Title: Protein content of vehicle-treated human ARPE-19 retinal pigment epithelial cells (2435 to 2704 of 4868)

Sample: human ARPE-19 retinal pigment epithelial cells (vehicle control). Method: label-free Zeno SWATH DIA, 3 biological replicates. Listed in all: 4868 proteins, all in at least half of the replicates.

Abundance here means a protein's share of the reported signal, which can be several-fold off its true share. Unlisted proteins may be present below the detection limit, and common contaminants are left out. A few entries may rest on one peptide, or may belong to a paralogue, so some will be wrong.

TIPRL [O75663]: 36 ppm; MICALL1 [Q8N3F8]: 36 ppm; CDC42BPB [Q9Y5S2]: 36 ppm; ARAF [P10398]: 36 ppm; PPP2R5E [Q16537]: 36 ppm; SLK [Q9H2G2]: 36 ppm; PKN1 [Q16512]: 36 ppm; TSFM [P43897]: 36 ppm; MTR [Q99707]: 36 ppm; NFIC [P08651]: 36 ppm; GTF2F2 [P13984]: 36 ppm; GRN [P28799]: 36 ppm; PPP1R8 [Q12972]: 36 ppm; EPN1 [Q9Y6I3]: 36 ppm; HMGCL [P35914]: 36 ppm; PI4K2A [Q9BTU6]: 36 ppm; ASNS [P08243]: 36 ppm; CLIP1 [P30622]: 36 ppm.
TSPAN9 [O75954]: 36 ppm; PGAM5 [Q96HS1]: 36 ppm; NT5C2 [P49902]: 36 ppm; ATP6AP1 [Q15904]: 36 ppm; GMPR2 [Q9P2T1]: 36 ppm; SEC24B [O95487]: 35 ppm; GGA3 [Q9NZ52]: 35 ppm; YLPM1 [P49750]: 35 ppm; STXBP2 [Q15833]: 35 ppm; MPI [P34949]: 35 ppm; CCDC25 [Q86WR0]: 35 ppm; THUMPD3 [Q9BV44]: 35 ppm; CLPTM1 [O96005]: 35 ppm; AKT1 [P31749]: 35 ppm; NUBP2 [Q9Y5Y2]: 35 ppm; VMA21 [Q3ZAQ7]: 35 ppm; DYSF [O75923]: 35 ppm; MAP3K20 [Q9NYL2]: 35 ppm.
WNK1 [Q9H4A3]: 35 ppm; NOL9 [Q5SY16]: 35 ppm; RPS6KA3 [P51812]: 35 ppm; PCK2 [Q16822]: 35 ppm; TOM1L1 [O75674]: 35 ppm; TIMM44 [O43615]: 35 ppm; NFS1 [Q9Y697]: 35 ppm; NDUFS4 [O43181]: 35 ppm; IQGAP3 [Q86VI3]: 35 ppm; SCAMP4 [Q969E2]: 35 ppm; POLE3 [Q9NRF9]: 35 ppm; NUP50 [Q9UKX7]: 35 ppm; SPECC1L [Q69YQ0]: 35 ppm; IVNS1ABP [Q9Y6Y0]: 35 ppm; ICAM1 [P05362]: 35 ppm; HEATR1 [Q9H583]: 35 ppm; ENOPH1 [Q9UHY7]: 35 ppm; ALDH6A1 [Q02252]: 35 ppm.
ARHGAP18 [Q8N392]: 35 ppm; TMED1 [Q13445]: 35 ppm; PDPR [Q8NCN5]: 35 ppm; FAF2 [Q96CS3]: 35 ppm; TKFC [Q3LXA3]: 35 ppm; ACYP2 [P14621]: 35 ppm; LMF2 [Q9BU23]: 35 ppm; TRAPPC5 [Q8IUR0]: 35 ppm; ROCK2 [O75116]: 35 ppm; GLRX [P35754]: 35 ppm; RRP9 [O43818]: 35 ppm; STAT2 [P52630]: 34 ppm; CDK11A [Q9UQ88]: 34 ppm; TCP11L1 [Q9NUJ3]: 34 ppm; PNKP [Q96T60]: 34 ppm; CLN5 [O75503]: 34 ppm; ERF [P50548]: 34 ppm; AGL [P35573]: 34 ppm.
SUPT6H [Q7KZ85]: 34 ppm; COX7A2L [O14548]: 34 ppm; DNAJB6 [O75190]: 34 ppm; EEFSEC [P57772]: 34 ppm; COG7 [P83436]: 34 ppm; STRBP [Q96SI9]: 34 ppm; ARMCX3 [Q9UH62]: 34 ppm; NEK9 [Q8TD19]: 34 ppm; TIMM50 [Q3ZCQ8]: 34 ppm; LAS1L [Q9Y4W2]: 34 ppm; SEC61G [P60059]: 34 ppm; FAHD1 [Q6P587]: 34 ppm; GOLGA4 [Q13439]: 34 ppm; SSH3 [Q8TE77]: 34 ppm; HIKESHI [Q53FT3]: 34 ppm; HCCS [P53701]: 34 ppm; UBA5 [Q9GZZ9]: 34 ppm; TMEM63B [Q5T3F8]: 34 ppm.
CC2D1A [Q6P1N0]: 34 ppm; NDUFB8 [O95169]: 34 ppm; COX20 [Q5RI15]: 34 ppm; DERL2 [Q9GZP9]: 34 ppm; NUP214 [P35658]: 34 ppm; ADD3 [Q9UEY8]: 34 ppm; RMDN1 [Q96DB5]: 34 ppm; EXOC8 [Q8IYI6]: 34 ppm; MRPL14 [Q6P1L8]: 34 ppm; RRP1 [P56182]: 34 ppm; PTRH2 [Q9Y3E5]: 34 ppm; PDCD11 [Q14690]: 34 ppm; LSM14A [Q8ND56]: 34 ppm; SRSF4 [Q08170]: 34 ppm; SDHD [O14521]: 34 ppm; WDR5 [P61964]: 34 ppm; GLYR1 [Q49A26]: 34 ppm; YIF1B [Q5BJH7]: 34 ppm.
ARMC10 [Q8N2F6]: 34 ppm; SUN1 [O94901]: 34 ppm; MRPL24 [Q96A35]: 34 ppm; VCPIP1 [Q96JH7]: 34 ppm; RABGGTB [P53611]: 33 ppm; EIF2B3 [Q9NR50]: 33 ppm; NGLY1 [Q96IV0]: 33 ppm; AGFG1 [P52594]: 33 ppm; VPS13C [Q709C8]: 33 ppm; CWC15 [Q9P013]: 33 ppm; CDK18 [Q07002]: 33 ppm; STK38L [Q9Y2H1]: 33 ppm; MRPL44 [Q9H9J2]: 33 ppm; RPP30 [P78346]: 33 ppm; MICAL2 [O94851]: 33 ppm; VTI1B [Q9UEU0]: 33 ppm; SYMPK [Q92797]: 33 ppm; UBE2O [Q9C0C9]: 33 ppm.
PRRC2C [Q9Y520]: 33 ppm; PDHX [O00330]: 33 ppm; PKN2 [Q16513]: 33 ppm; GFPT2 [O94808]: 33 ppm; RAB3C [Q96E17]: 33 ppm; CLCC1 [Q96S66]: 33 ppm; MRC2 [Q9UBG0]: 33 ppm; TOM1 [O60784]: 33 ppm; WASH2P [Q6VEQ5]: 33 ppm; AKT1S1 [Q96B36]: 33 ppm; MRPL37 [Q9BZE1]: 33 ppm; STUB1 [Q9UNE7]: 33 ppm; BICD2 [Q8TD16]: 33 ppm; CPT2 [P23786]: 33 ppm; SERF2 [P84101]: 33 ppm; GRWD1 [Q9BQ67]: 33 ppm; RAB22A [Q9UL26]: 33 ppm; PTP4A1 [Q93096]: 33 ppm.
FN3KRP [Q9HA64]: 33 ppm; RABGGTA [Q92696]: 33 ppm; RBM10 [P98175]: 33 ppm; GGA1 [Q9UJY5]: 33 ppm; U2AF1L4 [Q8WU68]: 33 ppm; TOM1L2 [Q6ZVM7]: 33 ppm; TMED4 [Q7Z7H5]: 33 ppm; GIPC3 [Q8TF64]: 33 ppm; DUSP23 [Q9BVJ7]: 33 ppm; SCPEP1 [Q9HB40]: 33 ppm; TLN2 [Q9Y4G6]: 33 ppm; TEX264 [Q9Y6I9]: 33 ppm; MRPS17 [Q9Y2R5]: 33 ppm; TOR1AIP2 [Q8NFQ8]: 33 ppm; MTPN [P58546]: 33 ppm; NXF1 [Q9UBU9]: 33 ppm; TRMT10C [Q7L0Y3]: 33 ppm; EXOSC8 [Q96B26]: 33 ppm.
PSMG1 [O95456]: 32 ppm; GFM1 [Q96RP9]: 32 ppm; KDSR [Q06136]: 32 ppm; POMGNT1 [Q8WZA1]: 32 ppm; MRPL23 [Q16540]: 32 ppm; ALDH16A1 [Q8IZ83]: 32 ppm; CLNS1A [P54105]: 32 ppm; MVK [Q03426]: 32 ppm; GCLC [P48506]: 32 ppm; COL4A1 [P02462]: 32 ppm; AFDN [P55196]: 32 ppm; HDHD2 [Q9H0R4]: 32 ppm; MAP4K4 [O95819]: 32 ppm; CSRP2 [Q16527]: 32 ppm; ATG3 [Q9NT62]: 32 ppm; PTPN12 [Q05209]: 32 ppm; EFHD1 [Q9BUP0]: 32 ppm; ICMT [O60725]: 32 ppm.
HBS1L [Q9Y450]: 32 ppm; MED17 [Q9NVC6]: 32 ppm; AKT2 [P31751]: 32 ppm; ADPGK [Q9BRR6]: 32 ppm; DNMT1 [P26358]: 32 ppm; PTGR2 [Q8N8N7]: 32 ppm; TMEM165 [Q9HC07]: 32 ppm; AGRN [O00468]: 32 ppm; MTX2 [O75431]: 32 ppm; ITGA1 [P56199]: 32 ppm; LACTB [P83111]: 32 ppm; PTGFRN [Q9P2B2]: 32 ppm; CUTA [O60888]: 32 ppm; NAA25 [Q14CX7]: 32 ppm; ALG5 [Q9Y673]: 32 ppm; PHLDA3 [Q9Y5J5]: 32 ppm; CHMP6 [Q96FZ7]: 32 ppm; MARK2 [Q7KZI7]: 32 ppm.
SMARCC1 [Q92922]: 32 ppm; GTF2B [Q00403]: 32 ppm; PPAT [Q06203]: 32 ppm; CFDP1 [Q9UEE9]: 32 ppm; ZC3H15 [Q8WU90]: 32 ppm; SMAP1 [Q8IYB5]: 32 ppm; CCDC93 [Q567U6]: 32 ppm; EXOSC5 [Q9NQT4]: 32 ppm; ANKRD50 [Q9ULJ7]: 32 ppm, found in 2 of 3; DLGAP4 [Q9Y2H0]: 32 ppm; BABAM1 [Q9NWV8]: 32 ppm; HDHD5 [Q9BXW7]: 32 ppm; ANKZF1 [Q9H8Y5]: 32 ppm; OPA1 [O60313]: 31 ppm; WASL [O00401]: 31 ppm; COMMD10 [Q9Y6G5]: 31 ppm; INPPL1 [O15357]: 31 ppm; NUP107 [P57740]: 31 ppm.
MCU [Q8NE86]: 31 ppm; SIGMAR1 [Q99720]: 31 ppm; GCLM [P48507]: 31 ppm; NISCH [Q9Y2I1]: 31 ppm; MRPL16 [Q9NX20]: 31 ppm; NUMBL [Q9Y6R0]: 31 ppm; PPIL3 [Q9H2H8]: 31 ppm; NAPRT [Q6XQN6]: 31 ppm; ABCC1 [P33527]: 31 ppm; SNX4 [O95219]: 31 ppm; NNMT [P40261]: 31 ppm; TBRG4 [Q969Z0]: 31 ppm; SETD7 [Q8WTS6]: 31 ppm; LARS2 [Q15031]: 31 ppm; LARP7 [Q4G0J3]: 31 ppm; POGLUT3 [Q7Z4H8]: 31 ppm; ALG1 [Q9BT22]: 31 ppm; RPS6KA2 [Q15349]: 31 ppm.
SMNDC1 [O75940]: 31 ppm; GNE [Q9Y223]: 31 ppm; B4GALT1 [P15291]: 31 ppm; DNAJA3 [Q96EY1]: 31 ppm; BOP1 [Q14137]: 31 ppm; BUD31 [P41223]: 31 ppm; DVL1P1 [P54792]: 31 ppm; BIN1 [O00499]: 31 ppm; MRPL28 [Q13084]: 31 ppm; DYNLT1 [P63172]: 31 ppm; NOL7 [Q9UMY1]: 31 ppm; TMEM214 [Q6NUQ4]: 31 ppm; SULT1A2 [P50226]: 31 ppm; SLFN5 [Q08AF3]: 31 ppm; ISOC2 [Q96AB3]: 31 ppm; CHCHD2 [Q9Y6H1]: 31 ppm; GTF2F1 [P35269]: 31 ppm; PACSIN3 [Q9UKS6]: 31 ppm.
ATAD1 [Q8NBU5]: 31 ppm; UBQLN2 [Q9UHD9]: 31 ppm; RGPD2 [P0DJD1]: 31 ppm; UTRN [P46939]: 31 ppm; ABCF3 [Q9NUQ8]: 31 ppm; TBC1D13 [Q9NVG8]: 31 ppm; NUP43 [Q8NFH3]: 31 ppm; HTATSF1 [O43719]: 31 ppm; ARGLU1 [Q9NWB6]: 31 ppm; RAPH1 [Q70E73]: 31 ppm; PHF6 [Q8IWS0]: 31 ppm; RNF213 [Q63HN8]: 31 ppm; ATG12 [O94817]: 31 ppm; KIAA1671 [Q9BY89]: 31 ppm; MYO9B [Q13459]: 31 ppm; DDX47 [Q9H0S4]: 31 ppm; CHMP4A [Q9BY43]: 30 ppm; MRPS34 [P82930]: 30 ppm.